# Gallus gallus XPO7 (Exportin-7)

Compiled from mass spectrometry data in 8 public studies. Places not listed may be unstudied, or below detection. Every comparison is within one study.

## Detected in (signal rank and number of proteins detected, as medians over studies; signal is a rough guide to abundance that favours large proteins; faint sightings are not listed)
- DT40 cells | no. 520 of 5100 (2 studies, 320 to 730)
- DF-1 cells | no. 680 of 2800 (1 study)
- DF-1 cells (Gallus gallus with Infectious bursal disease virus) | no. 740 of 2900 (1 study)
- brain | no. 1100 of 6300 (1 study)
- bursa of Fabricius (Gallus gallus with Reticuloendotheliosis virus) | no. 1200 of 5600 (1 study)
- midbrain | no. 1300 of 5800 (1 study)
- chondrogenic micromass culture | no. 1500 of 5900 (1 study)
- liver | no. 1400 of 5300 (1 study)

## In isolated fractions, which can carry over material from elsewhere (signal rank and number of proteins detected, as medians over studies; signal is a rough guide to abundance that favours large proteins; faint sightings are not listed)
- DT40 cells, chromatin | no. 690 of 5700 (1 study)

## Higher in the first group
- day 15 vs day 1 of chondrogenic culture — chondrogenic micromass cultures from chicken embryonic limb bud chondroprogenitor cells — 1.6x (n=3)
- day 6 vs day 1 of chondrogenic culture — chondrogenic micromass cultures from chicken embryonic limb bud chondroprogenitor cells — 1.5x (n=3)